# Map3k19, Mitogen-activated protein kinase kinase kinase 19 in Mus musculus [E9Q3S4]

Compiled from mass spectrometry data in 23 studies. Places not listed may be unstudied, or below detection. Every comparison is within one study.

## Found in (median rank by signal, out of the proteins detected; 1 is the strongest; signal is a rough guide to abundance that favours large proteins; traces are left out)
- intestinal crypts: no. 71 of 4100 (1 study)
- neural stem cells: no. 110 of 6000 (2 studies, 110 to 120)
- stomach: no. 180 of 7700 (1 study)
- gonadal white adipocytes: no. 270 of 7600 (1 study)
- 3T3-L1 adipocytes: no. 280 of 3000 (1 study)
- dorsal root ganglion: no. 540 of 8800 (2 studies, 230 to 850)
- subcutaneous white adipose tissue: no. 620 of 6900 (2 studies, 570 to 660)
- Pfa1 cells: no. 570 of 4100 (1 study)
- cytotoxic T cells: no. 750 of 6800 (2 studies, 620 to 870)
- cortex: no. 1400 of 6700 (1 study)
- spinal cord stem cell cultures: no. 1800 of 4900 (1 study)
- IMG microglial cells: no. 2500 of 8100 (1 study)
- full-grown oocytes: no. 1400 of 2200 (1 study)
- lymph node T cells: no. 4500 of 7000 (1 study)

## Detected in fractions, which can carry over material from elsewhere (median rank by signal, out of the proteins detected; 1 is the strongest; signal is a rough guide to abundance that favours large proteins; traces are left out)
- brown adipocytes, mitochondria: no. 100 of 3200 (1 study)
- embryonic stem cells, acid-extracted histones: no. 120 of 1200 (1 study)
- gonadal white adipocytes, culture medium: no. 680 of 6900 (1 study)

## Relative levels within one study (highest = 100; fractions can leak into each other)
- MII oocytes 100, late 2-cell embryo 31, late 1-cell embryo 22
- dorsal root ganglion 100, dorsal spinal cord 34, sciatic nerve 26

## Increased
- high-fat diet in low responders vs control diet — visceral white adipose tissue of adult male C57BL/6 mice — 1.6x (n=6)

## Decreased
- blastocyst vs full-grown oocyte — blastocysts from C57BL/6J female x PWK/PhJ male mice, cultured in vitro from 8-cell embryos vs full-grown oocytes of C57BL/6J female mice — quantified only in Full-grown oocyte (n=2)
- mTOR inhibitor (5 days) vs normal E4.5 — single pre-implantation mouse embryos — 1.6x (n=4)
- late 1-cell embryos vs MII oocytes — late 1-cell embryos of B6D2F1 mice vs metaphase II oocytes of B6D2F1 mice — 4.6x (n=2)

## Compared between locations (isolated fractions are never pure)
- brain capillary fraction vs whole brain lysate — Mus musculus — 1.7x higher (n=4)
- dorsal spinal cord vs dorsal root ganglia — Mus musculus — 2.9x lower (n=6)
- nucleus vs whole cell input — mouse neural stem cells — 2.2x higher (n=4)